== Zea mays LOC100285226 (14-3-3-like protein) ==

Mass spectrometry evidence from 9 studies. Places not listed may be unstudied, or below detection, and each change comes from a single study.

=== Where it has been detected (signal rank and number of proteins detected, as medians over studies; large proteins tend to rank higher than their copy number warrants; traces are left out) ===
• root [#160 of 3700 (2 studies, 120 to 190)]
• root (Zea mays with Herbaspirillum seropedicae) [#170 of 1000 (1 study)]
• embryo [#300 of 1700 (1 study)]
• leaf (Zea mays with Bipolaris maydis) [#410 of 680 (1 study)]
• callus [#760 of 1400 (1 study)]
• leaf [#1200 of 1700 (1 study)]

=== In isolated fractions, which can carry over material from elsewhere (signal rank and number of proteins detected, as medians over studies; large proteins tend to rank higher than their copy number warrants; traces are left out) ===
• root apoplast, apoplastic fluid [#63 of 1200 (1 study)]
• root, soluble fraction [#290 of 1100 (1 study)]

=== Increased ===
• leaves of drought-sensitive popcorn inbred line L61 (Zea mays var. everta); water stress vs well-watered: 2x (n=3)
• RuBisCO-depleted leaf extracts of maize inbred B73; drought (10 days) vs well-watered, in inbred B73: 1.7x (n=3)

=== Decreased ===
• callus induced in culture from immature zygotic embryos of maize Tuxpeño VS-535 vs immature zygotic embryos of maize Tuxpeño VS-535; callus induced from immature embryo (one month) vs immature embryo: 2.7x (n=3)
• callus induced in culture from mature zygotic embryos of maize Tuxpeño VS-535 vs mature zygotic embryos of maize Tuxpeño VS-535; callus induced from mature embryo (one month) vs mature embryo: 2.7x (n=3)
• mature zygotic embryos of maize Tuxpeño VS-535 vs immature zygotic embryos of maize Tuxpeño VS-535; mature embryo vs immature embryo: 1.9x (n=3)